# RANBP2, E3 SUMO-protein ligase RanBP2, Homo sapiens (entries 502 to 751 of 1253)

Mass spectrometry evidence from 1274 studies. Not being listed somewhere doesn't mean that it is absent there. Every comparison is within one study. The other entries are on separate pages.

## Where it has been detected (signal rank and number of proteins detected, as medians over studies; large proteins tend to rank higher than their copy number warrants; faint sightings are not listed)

NCI-H2030 cells  #1400 of 5600 (2 studies, 840 to 2000)
intermediate monocytes  #1200 of 4100 (1 study)
HEL cells  #1400 of 5500 (1 study)
vertebra bone marrow  #1400 of 5400 (1 study)
A431 cells  #1700 of 7900 (3 studies, 900 to 2900)
monocyte-derived macrophages  #1400 of 5000 (8 studies, middle half 1100 to 2400)
spleen  #1100 of 3200 (1 study)
mature monocyte-derived dendritic cells  #1200 of 3800 (1 study)
iPSC-derived cardiomyocyte differentiation culture  #1300 of 4400 (1 study)
HMy2.C1R cells  #1700 of 7700 (1 study)
iPSC-derived midbrain progenitor cells  #1600 of 6700 (1 study)
HFE cells  #790 of 1700 (1 study)
MKN cells  #920 of 2200 (1 study)
NUGC cells  #930 of 2200 (1 study)
NUGC-4 cells  #940 of 2300 (1 study)
meibomian gland carcinoma cells  #1200 of 3800 (1 study)
RPE1 cells  #1200 of 3800 (4 studies, 550 to 1300)
LGG275 astrocytoma cells  #1400 of 5300 (1 study)
intrahepatic cholangiocarcinoma cell lines  #1000 of 2700 (1 study)
cardiac endothelial cells  #1800 of 8400 (1 study)
liver endothelial cells  #1800 of 8400 (1 study)
granulosa cells  #1300 of 4000 (4 studies, 570 to 1600)
intestinal epithelial cell monolayers  #1500 of 5500 (1 study)
lung adenocarcinoma cells  #1700 of 7100 (2 studies, 390 to 3000)
iPSC-derived cardiomyocytes  #1400 of 4600 (8 studies, middle half 810 to 1800)
JHOC-5 cells  #1700 of 6900 (2 studies, 1300 to 2100)
U-87 MG cells  #1500 of 5200 (4 studies, 570 to 1600)
Huh1 cells  #1600 of 5900 (2 studies, 250 to 2900)
MKN45 cells  #1000 of 2400 (1 study)
HEK293T cells (Homo sapiens with Human immunodeficiency virus 2)  #610 of 890 (1 study)
PANC-1 and stellate cell co-culture  #960 of 2200 (1 study)
LPS141 cells  #1700 of 6600 (1 study)
epidermal keratinocytes  #1200 of 3400 (2 studies, 680 to 1700)
blood outgrowth endothelial cells  #1900 of 8300 (1 study)
breast  #1700 of 6600 (2 studies, 380 to 3000)
MOLM-13 cells  #1500 of 4800 (4 studies, 320 to 2000)
placenta barrier model  #1800 of 7000 (1 study)
colorectal tumor  #1300 of 4000 (5 studies, 1100 to 1800)
endothelial colony forming cells  #1900 of 8300 (1 study)
H1688 cells  #990 of 2200 (1 study)
patient-derived glioblastoma cells  #1400 of 4100 (1 study)
BPH1 cells  #850 of 1600 (1 study)
prostate  #1500 of 4700 (2 studies, 1100 to 1800)
tonsil  #1500 of 5000 (1 study)
skeletal muscle myotubes  #1300 of 3400 (2 studies, 360 to 2200)
transplanted colon organoids  #1500 of 4700 (1 study)
H226 cells  #1200 of 3100 (1 study)
lung tumor  #1500 of 4700 (5 studies, 180 to 1800)
colon organoids  #1200 of 3300 (3 studies, 260 to 1300)
breast tumor  #1400 of 4400 (6 studies, 1100 to 1800)
hepatic progenitor cells  #1300 of 3400 (1 study)
right atrial appendage  #1400 of 3900 (1 study)
bone marrow leukemic blasts  #1000 of 2200 (1 study)
bone marrow mesenchymal stromal cells  #1500 of 4800 (2 studies, 1200 to 1800)
iPSC-derived astrocytes  #1800 of 6800 (4 studies, 440 to 3000)
A375R cells  #1600 of 5600 (1 study)
HFF cells infected with parasites (Toxoplasma gondii with Homo sapiens)  #1400 of 4000 (1 study)
pelvis bone marrow  #1600 of 5500 (1 study)
ACH-3P cells  #1100 of 2600 (1 study)
OV81.2 cells  #1900 of 7200 (1 study)
skeletal muscle fibers  #1200 of 2800 (2 studies, 790 to 1600)
colon mucosa  #1400 of 3700 (4 studies, 1100 to 1600)
dermal fibroblasts  #1700 of 5700 (9 studies, middle half 1400 to 2300)
H1299 cells  #1900 of 7300 (3 studies, 1200 to 3100)
AC16 cells  #1800 of 6500 (2 studies, 1200 to 2400)
HFE145 cells  #1100 of 2400 (1 study)
neutrophils  #1200 of 3100 (4 studies, 640 to 2800)
UMRC-2 cells  #1100 of 2400 (1 study)
KGN cells  #1400 of 4100 (3 studies, 420 to 2100)
monocyte-derived mature dendritic cells  #1400 of 3900 (1 study)
MUTZ-3 cells  #1500 of 4200 (1 study)
ileum  #1400 of 3500 (1 study)
CFPAC-1 cells  #1100 of 2300 (1 study)
Huh7 xenograft tumor (Homo sapiens with Mus musculus)  #1500 of 4400 (1 study)
iPSC-derived macrophages  #1500 of 4500 (4 studies, 800 to 2100)
patient-derived tumoroids  #1900 of 6600 (1 study)
IGROV1 cells  #1700 of 5200 (1 study)
myoblasts  #1200 of 2700 (2 studies, 1100 to 1300)
myoblasts (Homo sapiens with Zika virus)  #1300 of 3300 (1 study)
oral squamous cell carcinoma  #1600 of 4600 (1 study)
mobilized peripheral blood CD34+ cells  #2100 of 8300 (1 study)
colon cancer cells  #1800 of 6100 (1 study)
ventricular zone  #1200 of 2600 (1 study)
SCC61 cells  #1400 of 3300 (1 study)
adipose tissue mast cells  #1300 of 3000 (1 study)
stem cell-derived cardiomyocyte aggregates  #1500 of 4000 (1 study)
hepatocytes  #1400 of 3300 (5 studies, 860 to 2300)
macrophages  #1400 of 3600 (2 studies, 920 to 2000)
leukemic stem/progenitor cells  #2100 of 7800 (1 study)
cortical plate  #1200 of 2600 (1 study)
KURAMOCHI cells  #1700 of 5100 (1 study)
kidney tubules  #1700 of 5000 (1 study)
QH cells  #1400 of 3500 (1 study)
MNT-1 cells  #1800 of 5800 (2 studies, 1600 to 2100)
placenta  #960 of 1600 (1 study)
monocytes  #1300 of 3000 (3 studies, 590 to 1300)
mature monocyte-derived dendritic cells (Homo sapiens with human herpesvirus 2)  #1500 of 3800 (1 study)
coronary artery endothelial cells  #1500 of 3900 (4 studies, 650 to 2700)
heart left ventricle  #1800 of 5500 (3 studies, 400 to 1900)
HGEK-16 gingival keratinocytes (Homo sapiens with Aggregatibacter aphrophilus with Aggregatibacter actinomycetemcomitans)  #1400 of 3300 (1 study)
A2780 cells  #2100 of 7300 (3 studies, 1500 to 2200)
hepatocyte-like cells  #1400 of 3300 (1 study)
dental pulp stem cells  #1600 of 4400 (1 study)
anterior lens capsule  #1800 of 5500 (1 study)
NCI-H1650 cells  #1400 of 3300 (1 study)
skull bone marrow  #1600 of 4300 (1 study)
blood neutrophils  #1500 of 3800 (9 studies, middle half 1200 to 1900)
epidermis  #1300 of 2600 (1 study)
PEO1 cells  #2000 of 6300 (1 study)
pheochromocytoma cells  #1500 of 3600 (1 study)
H1975 cells  #1400 of 3000 (1 study)
pancreatic stellate cells  #1600 of 4200 (1 study)
OMM2.5 cells  #1500 of 3400 (1 study)
gingival fibroblasts (Homo sapiens with Human alphaherpesvirus 1)  #1800 of 5200 (1 study)
SNU-387 cells  #2000 of 6300 (2 studies, 720 to 3300)
cardiac fibroblasts  #1300 of 2400 (1 study)
skin mast cells  #1400 of 2900 (1 study)
monocyte-derived mature dendritic cells (Homo sapiens with Human alphaherpesvirus 1)  #1600 of 3900 (1 study)
HCT-15 cells  #2000 of 5900 (2 studies, 380 to 3500)
colorectal adenoma  #1800 of 5200 (2 studies, 1700 to 2000)
brain  #1800 of 5100 (3 studies, 1100 to 3200)
HGEK-16 gingival keratinocytes  #1400 of 3100 (1 study)
skin fibroblasts  #1700 of 4300 (8 studies, middle half 1000 to 2200)
glioblastoma tumor  #1400 of 3100 (1 study)
CaOV3 cells  #1800 of 5000 (1 study)
keratinocytes  #1700 of 4200 (5 studies, 710 to 2600)
Caki-1 cells  #1200 of 2200 (1 study)
mature monocyte-derived dendritic cells (Homo sapiens with human herpesvirus 1)  #1600 of 3800 (1 study)
small airway  #1400 of 2600 (1 study)
skin  #1500 of 3400 (9 studies, middle half 1100 to 1800)
iris  #1400 of 2800 (1 study)
soleus muscle  #2000 of 5800 (1 study)
monocyte-derived mature dendritic cells (Homo sapiens with Human alphaherpesvirus 2)  #1700 of 3900 (1 study)
lymph node  #1200 of 2000 (1 study)
LX-2 cells  #2300 of 7300 (2 studies, 1500 to 3000)
ES-2 cells  #1900 of 4800 (1 study)
oral squamous cell carcinoma tissue  #1100 of 1700 (1 study)
BJ fibroblasts  #1300 of 2500 (1 study)
cerebellum  #1700 of 3700 (3 studies, 1200 to 2600)
pancreas  #1600 of 3600 (6 studies, 1000 to 1700)
coronary artery smooth muscle cells  #1600 of 3600 (2 studies, 1600 to 1700)
liver  #1900 of 4800 (14 studies, middle half 1500 to 2900)
kidney  #1800 of 4200 (4 studies, 1200 to 2300)
C3A cells  #1600 of 3400 (1 study)
HGEK-16 gingival keratinocytes (Homo sapiens with Aggregatibacter aphrophilus)  #1600 of 3300 (1 study)
thyroid gland  #1800 of 4100 (2 studies, 1700 to 1900)
frontal lobe  #1500 of 3000 (1 study)
HGEK-16 gingival keratinocytes (Homo sapiens with Aggregatibacter actinomycetemcomitans)  #1600 of 3300 (1 study)
kidney organoids  #1800 of 4200 (1 study)
OVSAHO cells  #2000 of 5000 (1 study)
HFF-1 cells  #1900 of 4700 (4 studies, 660 to 2100)
esophageal epithelium  #1400 of 2500 (1 study)
cardiac microtissue  #1600 of 3300 (1 study)
iPSC-derived dopaminergic neurons  #2700 of 8800 (1 study)
neuroepithelial stem cells  #1600 of 3200 (1 study)
SU-DIPGXIII cells  #1500 of 2600 (1 study)
LN-18 cells  #1400 of 2300 (1 study)
hepatocyte spheroids  #1600 of 3200 (3 studies, 780 to 2200)
Huh7 cells (Homo sapiens with Dengue virus)  #1200 of 1800 (1 study)
primary hepatocytes  #2100 of 5400 (2 studies, 2000 to 2200)
limbal epithelial stem cells  #1800 of 4100 (1 study)
left ventricle  #2300 of 6100 (2 studies, 1300 to 3200)
SK-HEP-1 cells  #1700 of 3600 (1 study)
NIH:OVCAR-3 cells  #2000 of 4900 (1 study)
epithelial cells  #1600 of 2900 (1 study)
ascending colon  #1400 of 2300 (1 study)
Purkinje cells  #1700 of 3400 (1 study)
thoracic aorta  #2400 of 6800 (1 study)
motor cortex  #1600 of 3000 (1 study)
Tig120 fibroblasts  #1800 of 3500 (1 study)
HK-2 cells  #2100 of 4600 (2 studies, 1600 to 2600)
cytotrophoblast progenitor cells  #1600 of 2900 (1 study)
pancreatic stroma  #1400 of 2000 (1 study)
air-liquid interface bronchial epithelial cultures (Homo sapiens with Rhinovirus C)  #1300 of 1900 (1 study)
intestinal organoid monolayers (Homo sapiens with microbial community)  #2500 of 6300 (1 study)
adipose-derived stem cells  #1700 of 3100 (1 study)
stem cell-derived islets  #2100 of 4700 (1 study)
neurons  #2400 of 5800 (1 study)
bile duct  #2100 of 4600 (1 study)
HepaRG cells  #1500 of 2200 (1 study)
diffuse intrinsic pontine glioma cells  #1600 of 2600 (1 study)
endometrium  #2000 of 4000 (1 study)
perirhinal cortex  #2200 of 4900 (1 study)
myotubes  #1900 of 3500 (2 studies, 960 to 2800)
urinary bladder  #2200 of 4600 (1 study)
vertebra  #2400 of 5700 (1 study)
teratoma  #1900 of 3400 (1 study)
H1944 cells  #1700 of 2700 (1 study)
HFF-1 cells (Homo sapiens with Monkeypox virus)  #1800 of 3000 (1 study)
cardiac organoids  #2400 of 5200 (2 studies, 2200 to 2500)
adrenal gland  #2700 of 6900 (2 studies, 2700 to 2800)
WI-38 cells  #1600 of 2500 (1 study)
cerebral cortex  #2500 of 5600 (3 studies, 830 to 4100)
SK-N-BE(2)-C cells  #2300 of 4700 (1 study)
colon submucosa/wall  #1800 of 3000 (1 study)
double-positive cells  #2500 of 5800 (1 study)
alveolar type 2 epithelial cells  #1700 of 2600 (1 study)
choroid plexus organoids  #2700 of 6300 (1 study)
pelvis  #2500 of 5400 (1 study)
skin organoid epidermis  #2800 of 7100 (1 study)
MCF7-TR cells  #1900 of 3100 (1 study)
heart  #2000 of 3500 (2 studies, 1400 to 2600)
paraganglioma  #2000 of 3500 (1 study)
microglia  #2900 of 7200 (1 study)
myocardium  #2700 of 6000 (1 study)
stratum corneum  #2100 of 3500 (1 study)
olfactory mucosa  #2000 of 3300 (1 study)
telencephalic organoids  #2700 of 5900 (1 study)
intracellular in epithelial cells (Pseudomonas aeruginosa with Homo sapiens)  #2300 of 4200 (1 study)
colon goblet cells  #2900 of 6800 (1 study)
differentiated neurons  #2000 of 3200 (1 study)
olfactory neuroepithelial cells  #1900 of 2900 (1 study)
glioblastoma primary cells  #2000 of 3200 (1 study)
exocrine pancreas  #2700 of 5800 (2 studies, 2600 to 2800)
sonicate fluid  #1900 of 2700 (1 study)
cultured adipocytes  #2800 of 6000 (1 study)
bone marrow mesenchymal progenitor cells  #2200 of 3500 (1 study)
hippocampus  #2600 of 5000 (2 studies, 2100 to 3100)
monocytes (Homo sapiens with Zika virus)  #2000 of 2800 (1 study)
IMR-32 cells  #2200 of 3200 (1 study)
bronchoalveolar lavage fluid  #2600 of 4600 (1 study)
adipocytes  #2400 of 3700 (2 studies, 1900 to 2900)
2-cell embryo  #3100 of 6100 (1 study)
jejunal enteroids  #3300 of 6700 (1 study)
interventricular septum  #3000 of 5400 (1 study)
skull  #2900 of 5100 (1 study)
hippocampal graft (Homo sapiens with Mus musculus)  #3700 of 7600 (1 study)
entorhinal cortex  #2900 of 4800 (1 study)
iPSC-derived midbrain dopaminergic neurons  #3600 of 6800 (2 studies, 2700 to 4500)
jejunal enterocytes  #3500 of 6200 (1 study)
CA1 region of hippocampus  #3200 of 5300 (1 study)
carotid atherosclerotic plaque  #3100 of 4400 (1 study)
IMR-90 cells  #4000 of 7500 (1 study)
jejunal mucosa  #3900 of 6400 (1 study)
temporal cortex  #3500 of 5300 (1 study)
substantia nigra  #3600 of 5200 (1 study)
sperm  #4500 of 6800 (2 studies, 3100 to 5900)

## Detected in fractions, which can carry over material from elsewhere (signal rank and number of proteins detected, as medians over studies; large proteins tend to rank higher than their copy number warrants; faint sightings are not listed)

HL-60 cells, nucleus  #3 of 1300 (1 study)
fibroblasts, nucleus (Homo sapiens with Murine respirovirus)  #27 of 6600 (1 study)
fibroblasts, nucleus  #27 of 6600 (1 study)
Huh7 cells, nucleus  #35 of 4200 (1 study)
PC-3 cells, membranes  #40 of 4600 (1 study)
RPE1 cells, chromatin  #49 of 4600 (1 study)
HUVEC, extracellular matrix deposit  #51 of 1700 (1 study)
HEK293 cells, chromatin  #89 of 4500 (1 study)
Huh7 cells, cytoplasm  #110 of 5700 (1 study)
KBM-7 cells, chromatin  #110 of 3200 (1 study)
keratinocytes, integrin adhesion complexes  #77 of 1500 (1 study)
fibroblasts, organelles  #170 of 6700 (1 study)
K562 cells, NP-40-soluble fraction  #160 of 5400 (1 study)